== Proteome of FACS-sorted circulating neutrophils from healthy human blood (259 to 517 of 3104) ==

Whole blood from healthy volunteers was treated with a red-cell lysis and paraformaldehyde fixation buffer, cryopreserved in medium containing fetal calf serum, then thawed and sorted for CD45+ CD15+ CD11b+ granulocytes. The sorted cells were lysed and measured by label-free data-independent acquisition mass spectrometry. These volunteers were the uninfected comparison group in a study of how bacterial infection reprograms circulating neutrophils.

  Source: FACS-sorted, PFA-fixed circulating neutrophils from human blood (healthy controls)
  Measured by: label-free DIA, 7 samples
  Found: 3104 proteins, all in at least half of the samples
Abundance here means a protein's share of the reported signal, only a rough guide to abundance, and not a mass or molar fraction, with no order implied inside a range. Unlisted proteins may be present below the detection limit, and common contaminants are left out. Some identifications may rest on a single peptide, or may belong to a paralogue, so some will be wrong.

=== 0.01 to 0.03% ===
Gene	Name
ACP1	Low molecular weight phosphotyrosine protein phosphatase
ACSL1	Long-chain-fatty-acid--CoA ligase 1
ACTBL2	Beta-actin-like protein 2
ACTR2	Actin-related protein 2
ACTR3	Actin-related protein 3
AGO1	Protein argonaute-1
AK1	Adenylate kinase isoenzyme 1
ALDH3B1	Aldehyde dehydrogenase family 3 member B1
ANP32A	Acidic leucine-rich nuclear phosphoprotein 32 family member A
ANP32E	Acidic leucine-rich nuclear phosphoprotein 32 family member E
ANPEP	Aminopeptidase N
ANXA4	Annexin A4
APEX1	DNA repair nuclease/redox regulator APEX1
APOA1	Apolipoprotein A-I
ARF4	ADP-ribosylation factor 4
ARHGAP30	Rho GTPase-activating protein 30
ARHGEF1	Rho guanine nucleotide exchange factor 1
ARL6IP5	PRA1 family protein 3
ARL8B	ADP-ribosylation factor-like protein 8B
ARPC1B	Actin-related protein 2/3 complex subunit 1B
ARPC2	Actin-related protein 2/3 complex subunit 2
ARPC4	Actin-related protein 2/3 complex subunit 4
ATP5MF	ATP synthase F(0) complex subunit f, mitochondrial
ATP5MG	ATP synthase F(0) complex subunit g, mitochondrial
ATP6V0D1	V-type proton ATPase subunit d 1
BBS4	BBSome complex member BBS4
BCAP31	B-cell receptor-associated protein 31
BDH1	D-beta-hydroxybutyrate dehydrogenase, mitochondrial
BIN2	Bridging integrator 2
C4A	Complement C4-A
CALM1	Calmodulin-1
CD44	CD44 antigen
CD47	Leukocyte surface antigen CD47
CLEC12A	C-type lectin domain family 12 member A
CLU	Clusterin
CPNE3	Copine-3
CR1	Complement receptor type 1
CRYZ	Quinone oxidoreductase
CS	Citrate synthase, mitochondrial
CTBS	Di-N-acetylchitobiase
CTSC	Dipeptidyl peptidase 1
CTSS	Cathepsin S
CYB5R3	NADH-cytochrome b5 reductase 3
DDX17	Probable ATP-dependent RNA helicase DDX17
EIF5A	Eukaryotic translation initiation factor 5A-1
ENO1	Alpha-enolase
ETHE1	Persulfide dioxygenase ETHE1, mitochondrial
FKBP2	Peptidyl-prolyl cis-trans isomerase FKBP2
FUBP1	Far upstream element-binding protein 1
GANAB	Neutral alpha-glucosidase AB
GGH	Gamma-glutamyl hydrolase
GNA13	Guanine nucleotide-binding protein subunit alpha-13
GNG10	Guanine nucleotide-binding protein G(I)/G(S)/G(O) subunit gamma-10
HADHB	Trifunctional enzyme subunit beta, mitochondrial
HINT1	Adenosine 5'-monophosphoramidase HINT1
HK3	Hexokinase-3
HMGB3	High mobility group protein B3
HNRNPAB	Heterogeneous nuclear ribonucleoprotein A/B
HNRNPH1	Heterogeneous nuclear ribonucleoprotein H
HNRNPL	Heterogeneous nuclear ribonucleoprotein L
HSD17B12	Very-long-chain 3-oxoacyl-CoA reductase
HVCN1	Voltage-gated hydrogen channel 1
HYOU1	Hypoxia up-regulated protein 1
IDH2	Isocitrate dehydrogenase [NADP], mitochondrial
IFITM1	Interferon-induced transmembrane protein 1
IGHA1	Immunoglobulin heavy constant alpha 1
IGKV3-20	Immunoglobulin kappa variable 3-20
ITGAL	Integrin alpha-L
ITIH4	Inter-alpha-trypsin inhibitor heavy chain H4
KIF2A	Kinesin-like protein KIF2A
LASP1	LIM and SH3 domain protein 1
LDHA	L-lactate dehydrogenase A chain
LSP1	Lymphocyte-specific protein 1
MACROH2A2	Core histone macro-H2A.2
MMP25	Matrix metalloproteinase-25
NCF2	Neutrophil cytosol factor 2
NONO	Non-POU domain-containing octamer-binding protein
NOX1	NADPH oxidase 1
PF4	Platelet factor 4
PLEK	Pleckstrin
POTEE	POTE ankyrin domain family member E
PRDX2	Peroxiredoxin-2
PRDX6	Peroxiredoxin-6
PRPS2	Ribose-phosphate pyrophosphokinase 2
PSMF1	Proteasome inhibitor PI31 subunit
PTPRJ	Receptor-type tyrosine-protein phosphatase eta
PTTG1IP	Pituitary tumor-transforming gene 1 protein-interacting protein
QSOX1	Sulfhydryl oxidase 1
RAB10	Ras-related protein Rab-10
RAB31	Ras-related protein Rab-31
RAB3D	Ras-related protein Rab-3D
RAB6A	Ras-related protein Rab-6A
RAB8A	Ras-related protein Rab-8A
RNH1	Ribonuclease inhibitor
RP2	Protein XRP2
RPL27A	Large ribosomal subunit protein uL15
RPL4	Large ribosomal subunit protein uL4
RPN1	Dolichyl-diphosphooligosaccharide--protein glycosyltransferase subunit 1
RPS8	Small ribosomal subunit protein eS8
RTN4	Reticulon-4
S100A11	Protein S100-A11
S100A6	Protein S100-A6
SDCBP	Syntenin-1
SERPINF2	Alpha-2-antiplasmin
SIRPA	Tyrosine-protein phosphatase non-receptor type substrate 1
SKP1	S-phase kinase-associated protein 1
SLC22A8	Organic anion transporter 3
SLC25A24	Mitochondrial adenyl nucleotide antiporter SLC25A24
SLC25A3	Solute carrier family 25 member 3
SLC25A5	ADP/ATP translocase 2
SNRPD3	Small nuclear ribonucleoprotein Sm D3
SPTBN1	Spectrin beta chain, non-erythrocytic 1
SRGN	Serglycin
SRP14	Signal recognition particle 14 kDa protein
SRSF1	Serine/arginine-rich splicing factor 1
SRSF7	Serine/arginine-rich splicing factor 7
STAT5B	Signal transducer and activator of transcription 5B
SUB1	Activated RNA polymerase II transcriptional coactivator p15
SYPL1	Synaptophysin-like protein 1
TAF15	TATA-binding protein-associated factor 2N
TALDO1	Transaldolase
TAPBP	Tapasin
TCIRG1	V-type proton ATPase 116 kDa subunit a 3
TF	Serotransferrin
TMPO	Lamina-associated polypeptide 2, isoforms beta/gamma
TMX1	Thioredoxin-related transmembrane protein 1
TPP1	Tripeptidyl-peptidase 1
TUBB4B	Tubulin beta-4B chain
TUFM	Elongation factor Tu, mitochondrial
VAPA	Vesicle-associated membrane protein-associated protein A
VDAC2	Non-selective voltage-gated ion channel VDAC2
WDR1	WD repeat-containing protein 1
YWHAZ	14-3-3 protein zeta/delta

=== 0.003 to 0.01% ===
Gene	Protein name
ACAT1	Acetyl-CoA acetyltransferase, mitochondrial
ADD3	Gamma-adducin
ADGRG3	Adhesion G protein-coupled receptor G3
ALYREF	THO complex subunit 4
ANXA7	Annexin A7
AP1B1	AP-1 complex subunit beta-1
AP2A1	AP-2 complex subunit alpha-1
AP2M1	AP-2 complex subunit mu
APOE	Apolipoprotein E
ARF6	ADP-ribosylation factor 6
ARPC3	Actin-related protein 2/3 complex subunit 3
ATP6AP1	V-type proton ATPase subunit S1
ATP6V1A	V-type proton ATPase catalytic subunit A
C10orf67	Uncharacterized protein C10orf67, mitochondrial
C3	Complement C3
CA1	Carbonic anhydrase 1
CA4	Carbonic anhydrase 4
CAP2	Adenylyl cyclase-associated protein 2
CAPZB	F-actin-capping protein subunit beta
CARHSP1	Calcium-regulated heat-stable protein 1
CD101	Immunoglobulin superfamily member 2
CD14	Monocyte differentiation antigen CD14
CD53	Leukocyte surface antigen CD53
CD59	CD59 glycoprotein
CFB	Complement factor B
CHP1	Calcineurin B homologous protein 1
CNN2	Calponin-2
CNOT1	CCR4-NOT transcription complex subunit 1
COX4I1	Cytochrome c oxidase subunit 4 isoform 1, mitochondrial
COX5A	Cytochrome c oxidase subunit 5A, mitochondrial
CSE1L	Exportin-2
CTSA	Lysosomal protective protein
CTSZ	Cathepsin Z
CXCR1	C-X-C chemokine receptor type 1
DAD1	Dolichyl-diphosphooligosaccharide--protein glycosyltransferase subunit DAD1
DDOST	Dolichyl-diphosphooligosaccharide--protein glycosyltransferase 48 kDa subunit
DEK	Protein DEK
DIAPH1	Protein diaphanous homolog 1
EIF4A1	Eukaryotic initiation factor 4A-I
ERLIN1	Erlin-1
ERO1A	ERO1-like protein alpha
ETFB	Electron transfer flavoprotein subunit beta
F13A1	Coagulation factor XIII A chain
FCER1G	High affinity immunoglobulin epsilon receptor subunit gamma
FLII	Protein flightless-1 homolog
FTL	Ferritin light chain
GNAQ	Guanine nucleotide-binding protein G(q) subunit alpha
GUSB	Beta-glucuronidase
HM13	Signal peptide peptidase
HNRNPUL2	Heterogeneous nuclear ribonucleoprotein U-like protein 2
HPX	Hemopexin
HSP90AA1	Heat shock protein HSP 90-alpha
HSPB1	Heat shock protein beta-1
HSPE1	10 kDa heat shock protein, mitochondrial
IGF2R	Cation-independent mannose-6-phosphate receptor
IQGAP2	Ras GTPase-activating-like protein IQGAP2
LAMP1	Lysosome-associated membrane glycoprotein 1
LILRB3	Leukocyte immunoglobulin-like receptor subfamily B member 3
LITAF	Lipopolysaccharide-induced tumor necrosis factor-alpha factor
LMNB2	Lamin-B2
LTB4R	Leukotriene B4 receptor 1
LYN	Tyrosine-protein kinase Lyn
MBOAT7	Membrane-bound acylglycerophosphatidylinositol O-acyltransferase MBOAT7
ME2	NAD-dependent malic enzyme, mitochondrial
MME	Neprilysin
MOGS	Mannosyl-oligosaccharide glucosidase
MYO1G	Unconventional myosin-Ig
NDUFAB1	Acyl carrier protein, mitochondrial
NPC2	NPC intracellular cholesterol transporter 2
NPM1	Nucleophosmin
NSF	Vesicle-fusing ATPase
NUMA1	Nuclear mitotic apparatus protein 1
OSTF1	Osteoclast-stimulating factor 1
PADI2	Protein-arginine deiminase type-2
PCBP2	Poly(rC)-binding protein 2
PCMT1	Protein-L-isoaspartate(D-aspartate) O-methyltransferase
PIDD1	p53-induced death domain-containing protein 1
PLEC	Plectin
PLEKHO2	Pleckstrin homology domain-containing family O member 2
PLIN3	Perilipin-3
PLSCR1	Phospholipid scramblase 1
PPP1CC	Serine/threonine-protein phosphatase PP1-gamma catalytic subunit
PRKDC	DNA-dependent protein kinase catalytic subunit
PSMD10	26S proteasome non-ATPase regulatory subunit 10
PTBP1	Polypyrimidine tract-binding protein 1
PTPN6	Tyrosine-protein phosphatase non-receptor type 6
RAB2A	Ras-related protein Rab-2A
RAB32	Ras-related protein Rab-32
RPL14	Large ribosomal subunit protein eL14
RPN2	Dolichyl-diphosphooligosaccharide--protein glycosyltransferase subunit 2
RPS6	Small ribosomal subunit protein eS6
SACM1L	Phosphatidylinositol-3-phosphatase SAC1
SCP2	Sterol carrier protein 2
SEC11A	Signal peptidase complex catalytic subunit SEC11A
SEC22B	Vesicle-trafficking protein SEC22b
SEPTIN5	Septin-5
SIGLEC5	Sialic acid-binding Ig-like lectin 5
SLC25A11	Mitochondrial 2-oxoglutarate/malate carrier protein
SLC44A2	Choline transporter-like protein 2
SNRNP200	U5 small nuclear ribonucleoprotein 200 kDa helicase
SNRNP70	U1 small nuclear ribonucleoprotein 70 kDa
SNRPB	Small nuclear ribonucleoprotein-associated proteins B and B'
SPN	Leukosialin
SRSF2	Serine/arginine-rich splicing factor 2
SRSF3	Serine/arginine-rich splicing factor 3
SUMO3	Small ubiquitin-related modifier 3
SUN2	SUN domain-containing protein 2
SURF4	Surfeit locus protein 4
SYK	Tyrosine-protein kinase SYK
SYNE1	Nesprin-1
TCN1	Transcobalamin-1
THBS1	Thrombospondin-1
TMA7	Translation machinery-associated protein 7
TMED2	Transmembrane emp24 domain-containing protein 2
TMED7	Transmembrane emp24 domain-containing protein 7
TMEM30B	Cell cycle control protein 50B
TSPYL2	Testis-specific Y-encoded-like protein 2
UBE2N	Ubiquitin-conjugating enzyme E2 N
UGGT1	UDP-glucose:glycoprotein glucosyltransferase 1
VCL	Vinculin
VPS18	Vacuolar protein sorting-associated protein 18 homolog
VPS35	Vacuolar protein sorting-associated protein 35
XRCC5	X-ray repair cross-complementing protein 5
XRCC6	X-ray repair cross-complementing protein 6
YOD1	Ubiquitin thioesterase OTU1
ZYX	Zyxin